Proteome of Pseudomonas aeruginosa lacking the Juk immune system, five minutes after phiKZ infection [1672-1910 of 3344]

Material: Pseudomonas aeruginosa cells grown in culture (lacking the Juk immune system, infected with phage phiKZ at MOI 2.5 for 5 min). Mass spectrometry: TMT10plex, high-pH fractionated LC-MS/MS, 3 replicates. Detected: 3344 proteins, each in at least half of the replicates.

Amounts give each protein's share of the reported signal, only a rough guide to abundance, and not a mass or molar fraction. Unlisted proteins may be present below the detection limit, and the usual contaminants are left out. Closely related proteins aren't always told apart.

gene	protein id	protein name	share (ppm)
PA3696	Q9HXU4	TIGR00266 family protein	39
dusC	Q9HZ95	tRNA-dihydrouridine(16) synthase	38
leuD	Q9HZA4	3-isopropylmalate dehydratase small subunit	38
aroE	P43904	Shikimate dehydrogenase (NADP(+))	38
PA1222	Q9I4B6	Membrane-bound lytic murein transglycosylase A	38
hscB	Q9HXJ1	Co-chaperone protein HscB homolog	38
PA0495	Q9I623	AHS1 domain-containing protein	38
gph1	Q9S586	Phosphoglycolate phosphatase 1	38
PA3827	Q9HXH5	LPS export ABC transporter permease LptG	38
PA4286	Q9HWB4	BPL/LPL catalytic domain-containing protein	38
PA5530	Q9HT43	Probable MFS dicarboxylate transporter	38
PA4843	Q9HUW7	Probable two-component response regulator	38
PA3730	Q9HXR2	DUF1449 family protein	38
cysQ	Q9HU14	3'(2'),5'-bisphosphate nucleotidase CysQ	38
pvdL	Q9I157	PvdL	38
liuC	Q9I298	Putative 3-methylglutaconyl-CoA hydratase	38
PA2410	Q9I171	Metal ABC transporter substrate-binding protein	38
PA4853	Q9HUW0	Putative Fis-like DNA-binding protein	38
PA5198	Q9HTZ1	Murein tetrapeptide carboxypeptidase	38
ackA	Q9I5A4	Acetate kinase	37
PA1334	Q9I410	Probable oxidoreductase	37
cysW	Q9I6K9	Sulfate transport protein CysW	37
lpxB	Q9HXY8	Lipid-A-disaccharide synthase	37
fadH1	Q9HZB6	2,4-dienoyl-CoA reductase FadH1	37
pstC	G3XD02	Membrane protein component of ABC phosphate transporter	37
PA0128	Q9I704	Alkylphosphonate utilization protein	37
PA3690	Q9HXV0	Probable metal-transporting P-type ATPase	37
PA2857	Q9HZY7	Probable ATP-binding component of ABC transporter	37
PA5494	Q9HT79	DUF2782 domain-containing protein	37
PA1741	Q9I2Z6	GST N-terminal domain-containing protein	37
hisI	Q9HUB7	Phosphoribosyl-AMP cyclohydrolase	37
PA2072	Q9I243	Bifunctional diguanylate cyclase/phosphodiesterase	37
PA3789	G3XCX0	PepSY domain-containing protein	37
rbsK	Q9I2F4	Ribokinase	37
Q8SCV3	Q8SCV3	PHIKZ209	37
ambB	Q9I1H0	AMB antimetabolite synthetase AmbB	37
PA4463	Q9HVV5	Ribosome-associated translation inhibitor RaiA	37
tssA1	Q9I750	Type VI secretion system component TssA1	36
vgrG1b	Q9I737	Type VI secretion system spike protein VgrG1b	36
PA2990	Q9HZL4	Probable phosphodiesterase	36
PA0747	Q9I5I2	Probable aldehyde dehydrogenase	36
rppH	Q9X4P2	RNA pyrophosphohydrolase	36
aspP	Q9HUJ4	ADP-ribose pyrophosphatase	36
morA	Q9HVI8	Motility regulator	36
recF	Q9I7C3	DNA replication and repair protein RecF	36
Q8SCZ1	Q8SCZ1	PHIKZ171	36
PA2731	Q9I0B1	Restriction endonuclease	36
PA0667	Q9I5Q4	LysM domain-containing protein	36
PA3727	Q9HXR5	PLDc_2 domain-containing protein	36
PA1076	Q9I4Q3	Acetyl-CoA carboxylase alpha subunit	36
PA0285	Q9I6K5	EAL domain-containing protein	36
Q8SCY4	Q8SCY4	PHIKZ178	36
pbpG	P72161	D-alanyl-D-alanine endopeptidase	36
PA4778	Q9HV30	Uncharacterized HTH-type transcriptional regulator PA4778	36
Q8SCP2	Q8SCP2	PHIKZ270	36
gacA	Q51373	Response regulator GacA	36
PA5376	Q9HTI8	Probable ATP-binding component of ABC transporter	36
mtnC	Q9I340	Enolase-phosphatase E1	36
PA3685	Q9HXV5	tRNA threonylcarbamoyladenosine biosynthesis protein TsaB	36
PA2379	Q9I1A0	Probable oxidoreductase	35
PA4233	Q9HWG1	Probable major facilitator superfamily (MFS) transporter	35
nuoA2	Q9I0K1	NADH-quinone oxidoreductase subunit A 2	35
prpD	Q9I5E6	2-methylcitrate dehydratase	35
pchA	Q51508	Salicylate biosynthesis isochorismate synthase	35
nnrD	Q9HUL5	Bifunctional NAD(P)H-hydrate repair enzyme	35
PA5020	Q9HUE9	Probable acyl-CoA dehydrogenase	35
acsA2	Q9HV66	Acetyl-coenzyme A synthetase 2	35
priA	Q9HUC9	Primosomal protein N'	35
fdxA	Q9HY07	Ferredoxin 1	35
PA5459	Q9HTB1	Methyltransf_11 domain-containing protein	35
PA3931	Q9HX85	Methionine ABC transporter substrate-binding protein	35
popD	Q9I323	Translocator outer membrane protein PopD	35
PA5509	Q9HT64	N-formylglutamate amidohydrolase	35
PA0534	Q9I602	DAO domain-containing protein	35
PA1790	Q9I2V2	tRNA-(Ms[2]io[6]A)-hydroxylase	35
PA2530	Q9I0V3	PmbA_TldD_C domain-containing protein	35
PA3213	Q9HZ27	MlaD domain-containing protein	35
PA1658	Q9I367	Type VI secretion system contractile sheath large subunit	35
PA3340	Q9HYQ5	Pilus assembly protein FimV	35
braE	P21628	High-affinity branched-chain amino acid transport system permease protein BraE	35
vgrG1c	Q9I0F3	Type VI secretion system spike protein VgrG1c	35
mexI	Q9HWH4	Probable Resistance-Nodulation-Cell Division (RND) efflux transporter	35
PA3271	Q9HYX0	Histidine kinase	35
ldh	Q9HYI7	Leucine dehydrogenase	35
PA0653	G3XDA4	Redox protein	35
PA3038	Q9HZH0	Probable porin	35
prmA	Q9HUW3	Ribosomal protein L11 methyltransferase	35
PA0622	G3XD39	Probable bacteriophage protein	35
mutM	Q9L7T2	Formamidopyrimidine-DNA glycosylase	34
PA5208	Q9HTY2	TIGR00153 family protein	34
osmC	Q9I773	Osmotically inducible protein OsmC	34
hldD	Q9HYQ8	ADP-L-glycero-D-manno-heptose-6-epimerase	34
PA2371	Q9I1A8	Probable ClpA/B-type protease	34
PA5528	Q9HT45	Tim44 domain-containing protein	34
xseA	Q9HXL8	Exodeoxyribonuclease 7 large subunit	34
ispF	P57708	2-C-methyl-D-erythritol 2,4-cyclodiphosphate synthase	34
PA4399	Q9HW07	Corrinoid adenosyltransferase	34
PA0134	Q9I6Z8	Guanine deaminase	34
PA0496	Q9I622	AHS2 domain-containing protein	34
PA1550	Q9I3G7	FixH family protein	34
PA2631	Q9I0K7	Probable acetyl transferase	34
PA4374	Q9HW28	Probable Resistance-Nodulation-Cell Division (RND) efflux membrane fusion protein	34
ftsB	Q9HXZ6	Cell division protein FtsB	34
Q8SDE1	Q8SDE1	PHIKZ021	34
flgK	Q9I4P3	Flagellar hook-associated protein 1	34
pslC	Q9I1N6	dTDP-Rha:alpha-D-Gal-diphosphoundecaprenol alpha-1,3-rhamnosyltransferase	34
PA5120	Q9HU64	Lysozyme	34
PA5518	Q9HT55	Probable potassium efflux transporter	34
Q8SD89	Q8SD89	DNA-directed RNA polymerase	34
PA3761	Q9HXN4	N-Acetyl-D-Glucosamine phosphotransferase system transporter	34
kup	Q9I540	Probable potassium transport system protein Kup	34
PA3756	Q9HXN9	YkuD domain-containing protein	34
murB	Q9HZM7	UDP-N-acetylenolpyruvoylglucosamine reductase	34
PA0046	Q9I786	DUF4810 domain-containing protein	34
queE	Q9I4Z3	7-carboxy-7-deazaguanine synthase	33
PA1244	Q9I494	QslA_E domain-containing protein	33
gcvH2	Q9HTX6	Glycine cleavage system H protein 2	33
PA0328	Q9I6G3	Autotransporter domain-containing protein	33
fliM	Q51465	Flagellar motor switch protein FliM	33
prmC	Q9HVC8	Release factor glutamine methyltransferase	33
PA0065	Q9I767	5'-nucleotidase	33
PA3753	P40882	Uncharacterized protein PA3753	33
PA3925	G3XD40	Probable acyl-CoA thiolase	33
PA2321	G3XD53	Gluconokinase	33
rsgA	Q9HUL3	Small ribosomal subunit biogenesis GTPase RsgA	33
PA3998	Q9X6V8	UPF0250 protein PA3998	33
PA3079	Q9HZC9	SSD domain-containing protein	33
PA0799	Q9I5D9	Probable helicase	33
PA3886	Q9HXC6	TIGR01459 family HAD-type hydrolase	33
PA3450	Q9HYF6	Alkyl hydroperoxide reductase C	33
PA4769	Q9HV39	Probable transcriptional regulator	33
PA0370	Q9I6C4	Ribosomal RNA small subunit methyltransferase D	33
PA0178	Q9I6V4	Histidine kinase	33
PA5378	Q9HTI6	OpuAC domain-containing protein	33
PA5109	Q9HU74	DUF924 domain-containing protein	33
fruK	Q9HY56	Phosphofructokinase	33
PA1033	Q9I4U1	Probable glutathione S-transferase	33
tsi4	Q9I068	Immune protein Tsi4	32
rrmA	Q9I4H6	rRNA methyltransferase	32
PA0735	Q9I5J4	DUF4824 family protein	32
PA1530	Q9I3I3	PEGA domain-containing protein	32
PA2730	Q9I0B2	HrgA protein	32
mtnD	Q9I341	Acireductone dioxygenase	32
flgI	Q9I4P5	Flagellar P-ring protein	32
hchA	Q9I4K0	Protein/nucleic acid deglycase HchA	32
PA1164	Q9I4H3	ThiF domain-containing protein	32
PA3924	Q9HX89	Probable medium-chain acyl-CoA ligase	32
ftsQ	G3XDA7	Cell division protein FtsQ	32
Q8SCM7	Q8SCM7	PHIKZ285	32
PA4496	Q9HVS5	Probable binding protein component of ABC transporter	32
PA1170	Q9I4G7	TerC family protein	31
estX	Q9I2W8	EstX	31
srkA	Q9I632	Stress response kinase A	31
PA2993	Q9HZL2	FAD:protein FMN transferase	31
PA0583	Q9I5V4	2-amino-4-hydroxy-6-hydroxymethyldihydropteridine pyrophosphokinase	31
PA3631	Q9HXZ9	Inner membrane protein	31
PA4340	Q9HW61	YceI domain-containing protein	31
PA3623	P45682	Lipoprotein NlpD/LppB homolog	31
wspE	Q9HXT7	Histidine kinase	31
PA4079	Q9HWU9	Probable dehydrogenase	31
PA4612	G3XD34	ANK_REP_REGION domain-containing protein	31
eagT6	Q9I738	Effector EagT6	31
PA3469	Q9HYD7	RibD_C domain-containing protein	31
motB	Q9HUL2	Chemotaxis protein MotB	31
PA4290	Q9HWB0	Probable chemotaxis transducer	31
pxpA1	Q9I626	5-oxoprolinase subunit A 1	31
algH	Q9RQ16	UPF0301 protein AlgH	31
trmL	Q9HU57	tRNA (cytidine(34)-2'-O)-methyltransferase	31
cbrA	Q9HV74	Histidine kinase	31
purN	Q9I514	Phosphoribosylglycinamide formyltransferase	31
PA3697	Q9HXU3	Flavohemoglobin expression-modulating QEGLA motif protein	31
PA1965	Q9I2D9	MliC domain-containing protein	31
epd	Q9I5Y5	D-erythrose 4-phosphate dehydrogenase	30
PA4035	Q9HWZ2	FecR domain-containing protein	30
Q8SCK9	Q8SCK9	PHIKZ303	30
PA1624	Q9I398	Uncharacterized protein PA1624	30
PA0547	Q9I5Y9	Probable transcriptional regulator	30
Q8SCN5	Q8SCN5	PHIKZ277	30
ubiC	Q9HTK1	Probable chorismate pyruvate-lyase	30
PA0919	Q9I538	VirJ domain-containing protein	30
hutF	Q9HU77	Formimidoylglutamate deiminase	30
PA2902	Q9HZU5	PBPb domain-containing protein	30
PA3895	Q9HXB8	Probable transcriptional regulator	30
hmp	Q9I0H4	Flavohemoprotein	30
narH	G3XD87	Respiratory nitrate reductase beta chain	30
aph	Q9HWR2	Aminoglycoside 3'-phosphotransferase	30
pqsB	Q9I4X2	2-heptyl-4(1H)-quinolone synthase subunit PqsB	30
pilC	P22609	Type IV pilus assembly protein PilC	30
nadD	Q9HX21	Probable nicotinate-nucleotide adenylyltransferase	30
cobL	Q9HZU0	Precorrin-6Y C(5,15)-methyltransferase [decarboxylating]	30
PA3919	Q9HX94	PINc domain-containing protein	30
PA0769	Q9I5G6	DUF4845 domain-containing protein	29
PA4132	Q9HWP9	HTH gntR-type domain-containing protein	29
PA5187	Q9HU02	Probable acyl-CoA dehydrogenase	29
nuoM	Q9I0J0	NADH-quinone oxidoreductase subunit M	29
pxpA2	Q9I203	5-oxoprolinase subunit A 2	29
PA3741	Q9HXQ3	HotDog ACOT-type domain-containing protein	29
PA4886	Q9HUS7	Sensor protein	29
blc	Q9HU76	Outer membrane lipoprotein Blc	29
PA1036	Q9I4T8	DUF3646 domain-containing protein	29
PA2110	Q9I205	AHS2 domain-containing protein	29
secE	Q9HWC3	Protein translocase subunit SecE	29
sodA	P53652	Superoxide dismutase [Mn]	29
wbpL	G3XD50	Glycosyltransferase WbpL	29
PA0805	Q9I5D3	DUF1508 domain-containing protein	29
dut	Q9HTN3	Deoxyuridine 5'-triphosphate nucleotidohydrolase	29
dnr	G3XCW6	Transcriptional regulator Dnr	29
PA3285	Q9HYV8	Probable sigma-70 factor, ECF subfamily	29
ansA	Q9I1L6	L-asparaginase I	29
PA3204	Q9HZ36	Probable two-component response regulator	29
PA4318	Q9HW83	RDD domain-containing protein	29
PA2653	Q9I0I5	Probable transporter	29
mutY	Q9HU37	Adenine DNA glycosylase	28
PA0080	Q9I752	Type VI secretion system lipoprotein TssJ	28
ispD	P57707	2-C-methyl-D-erythritol 4-phosphate cytidylyltransferase	28
PA5075	Q9HUA8	Probable permease of ABC transporter	28
aroK	P34003	Shikimate kinase	28
PA0305	Q9I6I6	Penicillin acylase family protein	28
cmpX	G3XCV6	Small-conductance mechanosensitive channel	28
glnD	Q9Z9H0	Bifunctional uridylyltransferase/uridylyl-removing enzyme	28
Q8SCS1	Q8SCS1	PHIKZ241	28
PA5506	Q9HT67	HTH rpiR-type domain-containing protein	28
PA1271	Q9I473	Probable tonB-dependent receptor	28
PA0574	Q9I5W2	Fido domain-containing protein	28
cobN	Q9HZQ3	Aerobic cobaltochelatase subunit CobN	28
pilE	G3XD43	Type IV pilus non-core minor pilin PilE	28
PA5047	Q9HUD2	Peptidase_M48 domain-containing protein	28
PA0462	Q9I656	Zn_protease domain-containing protein	28
PA1749	Q9I2Y8	N-acetyltransferase domain-containing protein	28
PA1308	Q9I436	DUF2937 family protein	28
PA2797	Q9I046	STAS domain-containing protein	28
PA3075	Q9HZD3	Protein BatD	28
PA2728	Q9I0B4	AAA_12 domain-containing protein	28
bkdA2	Q9I1M1	2-oxoisovalerate dehydrogenase subunit beta	28
PA3239	Q9HZ01	ABC transporter	28
PA5502	Q9HT71	Lipoprotein	28
Q8SD54	Q8SD54	PHIKZ108	28
PA0716	Q9I5L2	AAA domain-containing protein	28
zapA	Q9HTW3	Cell division protein ZapA	27